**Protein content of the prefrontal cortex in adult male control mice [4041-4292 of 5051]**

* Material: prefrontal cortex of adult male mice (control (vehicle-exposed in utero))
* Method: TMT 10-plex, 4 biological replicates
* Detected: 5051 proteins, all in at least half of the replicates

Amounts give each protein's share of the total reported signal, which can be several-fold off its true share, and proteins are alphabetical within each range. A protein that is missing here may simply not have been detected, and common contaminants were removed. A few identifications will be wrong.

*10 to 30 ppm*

| gene | accession | description |
| --- | --- | --- |
| Abcc8 | B2RUS7 | ATP-binding cassette, sub-family C (CFTR/MRP), member 8 |
| Abcg2 | Q7TMS5 | Broad substrate specificity ATP-binding cassette transporter ABCG2 |
| Abhd4 | Q8VD66 | (Lyso)-N-acylphosphatidylethanolamine lipase |
| Acan | Q61282 | Aggrecan core protein |
| Acot2 | Q9QYR9 | Acyl-coenzyme A thioesterase 2, mitochondrial |
| Adck5 | Q80V03 | Uncharacterized aarF domain-containing protein kinase 5 |
| Adcy6 | Q01341 | Adenylate cyclase type 6 |
| Aftph | Q80WT5 | Aftiphilin |
| Ago1 | Q8CJG1 | Protein argonaute-1 |
| Als2 | Q920R0 | Alsin |
| Alyref | O08583 | THO complex subunit 4 |
| Amacr | O09174 | Alpha-methylacyl-CoA racemase |
| Amigo1 | Q80ZD8 | Amphoterin-induced protein 1 |
| Ankrd29 | D3YVV3 | Ankyrin repeat domain 29 |
| Anp32b | Q9EST5 | Acidic leucine-rich nuclear phosphoprotein 32 family member B |
| Anp32e | P97822 | Acidic leucine-rich nuclear phosphoprotein 32 family member E |
| Apoc1 | P34928 | Apolipoprotein C-I |
| Araf | P04627 | Serine/threonine-protein kinase A-Raf |
| Arl15 | Q8BGR6 | ADP-ribosylation factor-like protein 15 |
| Arl5a/Arl5b | Q80ZU0 | ADP-ribosylation factor-like protein 5A |
| Atg5 | Q99J83 | Autophagy protein 5 |
| Atrnl1 | Q6A051 | Attractin-like protein 1 |
| Atxn7l3b | Q3UD01 | Ataxin-7-like protein 3B |
| Brap | Q99MP8 | BRCA1-associated protein |
| Bscl2 | Q9Z2E9 | Seipin |
| Btf3l4 | Q9CQH7 | Transcription factor BTF3 homolog 4 |
| C9orf72 | Q6DFW0 | Guanine nucleotide exchange factor C9orf72 homolog |
| Camk1 | Q91YS8 | Calcium/calmodulin-dependent protein kinase type 1 |
| Carmil1 | Q6EDY6 | F-actin-uncapping protein LRRC16A |
| Cbx1 | P83917 | Chromobox protein homolog 1 |
| Ccdc28a | Q8CEI3 | Coiled-coil domain-containing 28A |
| Ccdc50 | Q810U5 | Coiled-coil domain-containing protein 50 |
| Ccdc90b | Q8C3X2 | Coiled-coil domain-containing protein 90B, mitochondrial |
| Cd2bp2 | Q9CWK3 | CD2 antigen cytoplasmic tail-binding protein 2 |
| Cd99l2 | Q8BIF0 | CD99 antigen-like protein 2 |
| Cdkn1b | P46414 | Cyclin-dependent kinase inhibitor 1B |
| Ces1c/Ces1d/Ces1 | P23953 | Carboxylesterase 1C |
| Cfap36 | Q8C6E0 | Cilia- and flagella-associated protein 36 |
| Clns1a | Q61189 | Methylosome subunit pICln |
| Cmc1 | Q9CPZ8 | COX assembly mitochondrial protein homolog |
| Cmtm4 | Q8CJ61 | CKLF-like MARVEL transmembrane domain-containing protein 4 |
| Cnnm2 | Q3TWN3 | Metal transporter CNNM2 |
| Cnpy3 | Q9DAU1 | Protein canopy homolog 3 |
| COA4 | Q8BT51 | Cytochrome c oxidase assembly factor 4 homolog, mitochondrial |
| Coa6 | Q8BGD8 | Cytochrome c oxidase assembly factor 6 homolog |
| Cobl | Q5NBX1 | Protein cordon-bleu |
| Cog4 | Q8R1U1 | Conserved oligomeric Golgi complex subunit 4 |
| Comtd1 | Q8BIG7 | Catechol O-methyltransferase domain-containing protein 1 |
| Coq5 | Q9CXI0 | 2-methoxy-6-polyprenyl-1,4-benzoquinol methylase, mitochondrial |
| Coq8b | Q566J8 | Atypical kinase COQ8B, mitochondrial |
| Crppa | Q5RJG7 | D-ribitol-5-phosphate cytidylyltransferase |
| Cryzl2 | Q3UNZ8 | Quinone oxidoreductase-like protein 2 |
| Ctbp2 | P56546 | C-terminal-binding protein 2 |
| Cx3cl1 | O35188 | Fractalkine |
| Cyb5a | P56395 | Cytochrome b5 |
| Cyp4x1 | Q6A152 | Cytochrome P450 4X1 |
| Daglb | Q91WC9 | Diacylglycerol lipase-beta |
| Dcakd | Q8BHC4 | Dephospho-CoA kinase domain-containing protein |
| Dcun1d3 | Q8K0V2 | DCN1-like protein 3 |
| Ddx3y | Q62095 | ATP-dependent RNA helicase DDX3Y |
| Dennd5b | A2RSQ0 | DENN domain-containing protein 5B |
| Dmac1 | Q9CQ00 | Distal membrane-arm assembly complex protein 1 |
| Dmac2l | Q9CRA7 | ATP synthase subunit s, mitochondrial |
| Dnajb5 | O89114 | DnaJ homolog subfamily B member 5 |
| Dock10 | Q8BZN6 | Dedicator of cytokinesis protein 10 |
| Drg1 | P32233 | Developmentally-regulated GTP-binding protein 1 |
| Dym | Q8CHY3 | Dymeclin |
| Emc7 | Q9EP72 | Endoplasmic reticulum membrane protein complex subunit 7 |
| Eny2 | Q9JIX0 | Transcription and mRNA export factor ENY2 |
| F8a1 | Q00558 | 40-kDa huntingtin-associated protein |
| Faim2 | Q8K097 | Protein lifeguard 2 |
| Fam110b | Q8C739 | Protein FAM110B |
| Fam241b | Q9D882 | Protein FAM241B |
| Far1 | Q922J9 | Fatty acyl-CoA reductase 1 |
| Fat3 | Q8BNA6 | Protocadherin Fat 3 |
| Fbll1 | Q80WS3 | RNA 2'-O-methyltransferase FBLL1 |
| Fdx2 | Q9CPW2 | Ferredoxin-2, mitochondrial |
| Flrt2 | Q8BLU0 | Leucine-rich repeat transmembrane protein FLRT2 |
| Frmpd3 | A0A140LIW3 | FERM and PDZ domain-containing 3 |
| Ganc | Q8BVW0 | Neutral alpha-glucosidase C |
| Garem1 | Q3UFT3 | GRB2-associated and regulator of MAPK protein |
| Glb1 | P23780 | Beta-galactosidase |
| Glmn | Q8BZM1 | Glomulin |
| Gng10 | Q9CXP8 | Guanine nucleotide-binding protein G(I)/G(S)/G(O) subunit gamma-10 |
| Golm2 | Q6P2L7 | Protein GOLM2 |
| Gosr1 | O88630 | Golgi SNAP receptor complex member 1 |
| Gpaa1 | Q9WTK3 | GPI-anchor transamidase component GPAA1 |
| Gpr162 | Q3UN16 | Probable G-protein coupled receptor 162 |
| Grid2 | Q61625 | Glutamate receptor ionotropic, delta-2 |
| H1-1 | P43275 | Histone H1.1 |
| H2az2/H2az1 | Q3THW5 | Histone H2A.V |
| Hapln2 | Q9ESM3 | Hyaluronan and proteoglycan link protein 2 |
| Hdhd5 | Q91WM2 | Haloacid dehalogenase-like hydrolase domain-containing 5 |
| Hmbs | P22907 | Porphobilinogen deaminase |
| Hras | Q61411 | GTPase HRas |
| Hscb | Q8K3A0 | Iron-sulfur cluster co-chaperone protein HscB |
| Hspa14 | Q99M31 | Heat shock 70 kDa protein 14 |
| Iba57 | Q8CAK1 | Iron-sulfur cluster assembly factor IBA57, mitochondrial |
| Igsf11 | P0C673 | Immunoglobulin superfamily member 11 |
| Igsf9b | E9PZ19 | Protein turtle homolog B |
| Il1rap | Q61730 | Interleukin-1 receptor accessory protein |
| Impdh1 | P50096 | Inosine-5'-monophosphate dehydrogenase 1 |
| Iqgap1 | Q9JKF1 | Ras GTPase-activating-like protein IQGAP1 |
| Iqgap2 | Q3UQ44 | Ras GTPase-activating-like protein IQGAP2 |
| Irf2bp2/Irf2bp1 | E9Q1P8 | Interferon regulatory factor 2-binding protein 2 |
| Itga3 | Q62470 | Integrin alpha-3 |
| Itga6 | Q61739 | Integrin alpha-6 |
| Itgam | P05555 | Integrin alpha-M |
| Jakmip2 | D3YXK0 | Janus kinase and microtubule-interacting protein 2 |
| Jmjd1c | Q69ZK6 | Probable JmjC domain-containing histone demethylation protein 2C |
| Kcna2 | P63141 | Potassium voltage-gated channel subfamily A member 2 |
| Kcnj3 | P63250 | G protein-activated inward rectifier potassium channel 1 |
| Kcnj4 | P52189 | Inward rectifier potassium channel 4 |
| Kcnn3/Kcnn2 | P58391 | Small conductance calcium-activated potassium channel protein 3 |
| Kctd3 | Q8BFX3 | BTB/POZ domain-containing protein KCTD3 |
| Kdsr | Q6GV12 | 3-ketodihydrosphingosine reductase |
| Kifbp | Q6ZPU9 | KIF-binding protein |
| Kit | P05532 | Mast/stem cell growth factor receptor Kit |
| Lama4 | P97927 | Laminin subunit alpha-4 |
| Lamtor2 | Q9JHS3 | Ragulator complex protein LAMTOR2 |
| Lima1 | Q9ERG0 | LIM domain and actin-binding protein 1 |
| Lman2l | P59481 | VIP36-like protein |
| Lpin2 | Q99PI5 | Phosphatidate phosphatase LPIN2 |
| Lrfn2 | Q80TG9 | Leucine-rich repeat and fibronectin type-III domain-containing protein 2 |
| Lrrc4c | Q8C031 | Leucine-rich repeat-containing protein 4C |
| Macrod2 | Q3UYG8 | ADP-ribose glycohydrolase MACROD2 |
| Mal2 | Q8BI08 | Protein MAL2 |
| Marchf5 | Q3KNM2 | E3 ubiquitin-protein ligase MARCHF5 |
| Mfap1b/Mfap1a | C0HKD9 | Microfibrillar-associated protein 1B |
| Mfsd6 | Q8CBH5 | Major facilitator superfamily domain-containing protein 6 |
| Mpv17 | P19258 | Mitochondrial inner membrane protein Mpv17 |
| Mrpl13 | Q9D1P0 | Large ribosomal subunit protein uL13m |
| Mrpl41 | Q9CQN7 | Large ribosomal subunit protein mL41 |
| Mrps7 | Q80X85 | Small ribosomal subunit protein uS7m |
| mt-Nd2 | P03893 | NADH-ubiquinone oxidoreductase chain 2 |
| Mtcl1 | Q3UHU5 | Microtubule cross-linking factor 1 |
| Mterf2 | Q8BKY8 | Transcription termination factor 2, mitochondrial |
| Mtif2 | Q91YJ5 | Translation initiation factor IF-2, mitochondrial |
| Mtus2 | Q3UHD3 | Microtubule-associated tumor suppressor candidate 2 homolog |
| Naa10/Naa11 | Q9QY36 | N-alpha-acetyltransferase 10 |
| Ncstn | P57716 | Nicastrin |
| Nectin2 | P32507 | Nectin-2 |
| Nek9 | Q8K1R7 | Serine/threonine-protein kinase Nek9 |
| Nlk | O54949 | Serine/threonine-protein kinase NLK |
| Nosip | Q9D6T0 | Nitric oxide synthase-interacting protein |
| Nrbp1 | Q99J45 | Nuclear receptor-binding protein |
| Nsun2 | Q1HFZ0 | RNA cytosine C(5)-methyltransferase NSUN2 |
| Nudt2 | P56380 | Bis(5'-nucleosyl)-tetraphosphatase [asymmetrical] |
| Nudt5 | Q9JKX6 | ADP-sugar pyrophosphatase |
| Nup107 | Q8BH74 | Nuclear pore complex protein Nup107 |
| Nup155 | Q99P88 | Nuclear pore complex protein Nup155 |
| Nup58 | Q8R332 | Nucleoporin p58/p45 |
| Nup88 | Q8CEC0 | Nuclear pore complex protein Nup88 |
| Nup98 | Q6PFD9 | Nuclear pore complex protein Nup98-Nup96 |
| Obsl1 | D3YYU8 | Obscurin-like protein 1 |
| Odr4 | Q4PJX1 | Protein odr-4 homolog |
| Os9 | Q8K2C7 | Protein OS-9 |
| Paox | Q8C0L6 | Peroxisomal N(1)-acetyl-spermine/spermidine oxidase |
| Pars2 | Q8CFI5 | Probable proline--tRNA ligase, mitochondrial |
| Pbx1/Pbx3 | P41778 | Pre-B-cell leukemia transcription factor 1 |
| Pcbd2 | Q9CZL5 | Pterin-4-alpha-carbinolamine dehydratase 2 |
| Pcbp3 | P57722 | Poly(rC)-binding protein 3 |
| Pcbp4 | P57724 | Poly(rC)-binding protein 4 |
| Pcdh19 | Q80TF3 | Protocadherin-19 |
| Pcid2 | Q8BFV2 | PCI domain-containing protein 2 |
| Pdp2 | Q504M2 | [Pyruvate dehydrogenase [acetyl-transferring]]-phosphatase 2, mitochondrial |
| Phactr2 | B1AVP0 | Phosphatase and actin regulator |
| Phaf1 | Q922R1 | Phagosome assembly factor 1 |
| Phlda3 | Q9WV95 | Pleckstrin homology-like domain family A member 3 |
| Pid1 | Q3UBG2 | PTB-containing, cubilin and LRP1-interacting protein |
| Pigk | Q9CXY9 | GPI-anchor transamidase |
| Pja2 | Q80U04 | E3 ubiquitin-protein ligase Praja-2 |
| Pla2g7 | Q60963 | Platelet-activating factor acetylhydrolase |
| Plppr1 | Q8BFZ2 | Phospholipid phosphatase-related protein type 1 |
| Plppr2 | Q8VCY8 | Phospholipid phosphatase-related protein type 2 |
| Plscr3 | Q9JIZ9 | Phospholipid scramblase 3 |
| Polr2a | P08775 | DNA-directed RNA polymerase II subunit RPB1 |
| Pomgnt2 | Q8BW41 | Protein O-linked-mannose beta-1,4-N-acetylglucosaminyltransferase 2 |
| Porcn | Q9JJJ7 | Protein-serine O-palmitoleoyltransferase porcupine |
| Ppp2r5b | Q6PD28 | Serine/threonine-protein phosphatase 2A 56 kDa regulatory subunit beta isoform |
| Prickle1 | Q3U5C7 | Prickle-like protein 1 |
| Prkci | Q62074 | Protein kinase C iota type |
| Prkcq | Q02111 | Protein kinase C theta type |
| Prkg2 | Q61410 | cGMP-dependent protein kinase 2 |
| Prmt3 | Q922H1 | Protein arginine N-methyltransferase 3 |
| Psmf1 | Q8BHL8 | Proteasome inhibitor PI31 subunit |
| Psmg1 | Q9JK23 | Proteasome assembly chaperone 1 |
| Ptpn12 | P35831 | Tyrosine-protein phosphatase non-receptor type 12 |
| Ptprt | Q99M80 | Receptor-type tyrosine-protein phosphatase T |
| Qrsl1 | Q9CZN8 | Glutamyl-tRNA(Gln) amidotransferase subunit A, mitochondrial |
| Rab30 | Q923S9 | Ras-related protein Rab-30 |
| Rasgrp1 | Q9Z1S3 | RAS guanyl-releasing protein 1 |
| Retreg2 | Q6NS82 | Reticulophagy regulator 2 |
| Ripor2 | Q80U16 | Rho family-interacting cell polarization regulator 2 |
| Rnf146 | Q9CZW6 | E3 ubiquitin-protein ligase RNF146 |
| Rnf220 | Q6PDX6 | E3 ubiquitin-protein ligase Rnf220 |
| Rnf31 | Q924T7 | E3 ubiquitin-protein ligase RNF31 |
| Rnps1 | Q99M28 | RNA-binding protein with serine-rich domain 1 |
| Rtn4rl1 | Q8K0S5 | Reticulon-4 receptor-like 1 |
| Sdcbp | O08992 | Syntenin-1 |
| Selenom | Q8VHC3 | Selenoprotein M |
| Serinc1 | Q9QZI8 | Serine incorporator 1 |
| Serpini1 | O35684 | Neuroserpin |
| Sf3b6 | P59708 | Splicing factor 3B subunit 6 |
| Shd | O88834 | SH2 domain-containing adapter protein D |
| Sidt1 | Q6AXF6 | SID1 transmembrane family member 1 |
| Slc25a40 | Q8BGP6 | Mitochondrial glutathione transporter SLC25A40 |
| Slc27a1 | Q60714 | Long-chain fatty acid transport protein 1 |
| Slc4a1 | P04919 | Band 3 anion transport protein |
| Slc6a4 | Q60857 | Sodium-dependent serotonin transporter |
| Slc6a9 | P28571 | Sodium- and chloride-dependent glycine transporter 1 |
| Smpd4 | Q6ZPR5 | Sphingomyelin phosphodiesterase 4 |
| Sntb2 | Q61235 | Beta-2-syntrophin |
| Snx9 | Q91VH2 | Sorting nexin-9 |
| Spred1 | Q924S8 | Sprouty-related, EVH1 domain-containing protein 1 |
| Srsf11 | E9Q6E5 | Serine/arginine-rich-splicing factor 11 |
| Ssbp3 | Q9D032 | Single-stranded DNA-binding protein 3 |
| Stambp | Q9CQ26 | STAM-binding protein |
| Tbc1d13 | Q8R3D1 | TBC1 domain family member 13 |
| Tbc1d5 | Q80XQ2 | TBC1 domain family member 5 |
| Tfip11 | Q9ERA6 | Tuftelin-interacting protein 11 |
| Tigar | Q8BZA9 | Fructose-2,6-bisphosphatase TIGAR |
| Tmem19 | Q91W52 | Transmembrane protein 19 |
| Tns3 | Q5SSZ5 | Tensin-3 |
| Tomm6 | Q9CQN3 | Mitochondrial import receptor subunit TOM6 homolog |
| Tph2 | Q8CGV2 | Tryptophan 5-hydroxylase 2 |
| Tpmt | O55060 | Thiopurine S-methyltransferase |
| Tstd3 | Q9D0B5 | Thiosulfate sulfurtransferase/rhodanese-like domain-containing protein 3 |
| Ttc27 | Q8CD92 | Tetratricopeptide repeat protein 27 |
| Ttc9c | Q810A3 | Tetratricopeptide repeat protein 9C |
| Ttl | P38585 | Tubulin--tyrosine ligase |
| Tubg2 | Q8VCK3 | Tubulin gamma-2 chain |
| Tubgcp2 | Q921G8 | Gamma-tubulin complex component 2 |
| Urod | P70697 | Uroporphyrinogen decarboxylase |
| Usp39 | Q3TIX9 | Ubiquitin carboxyl-terminal hydrolase 39 |
| Vezt | Q3ZK22 | Vezatin |
| Vipas39 | Q8BGQ1 | Spermatogenesis-defective protein 39 homolog |
| Virma | A2AIV2 | Protein virilizer homolog |
| Vkorc1 | Q9CRC0 | Vitamin K epoxide reductase complex subunit 1 |
| Vma22 | Q8VE99 | Vacuolar ATPase assembly protein VMA22 |
| Vps25 | Q9CQ80 | Vacuolar protein-sorting-associated protein 25 |
| Vps36 | Q91XD6 | Vacuolar protein-sorting-associated protein 36 |
| Vps37b | Q8R0J7 | Vacuolar protein sorting-associated protein 37B |
| Vps39 | Q8R5L3 | Vam6/Vps39-like protein |
| Washc1 | Q8VDD8 | WASH complex subunit 1 |
| Wdr45 | Q91VM3 | WD repeat domain phosphoinositide-interacting protein 4 |
| Xpr1 | Q9Z0U0 | Solute carrier family 53 member 1 |
| Zbtb8os | Q505B7 | Protein archease |
| Znf428 | Q8C1M2 | Zinc finger protein 428 |
| Znfx1 | Q8R151 | NFX1-type zinc finger-containing protein 1 |
| Znrd2 | P56873 | Protein ZNRD2 |
| Zrsr2-ps1 | Q64707 | U2 small nuclear ribonucleoprotein auxiliary factor 35 kDa subunit-related protein 2-like |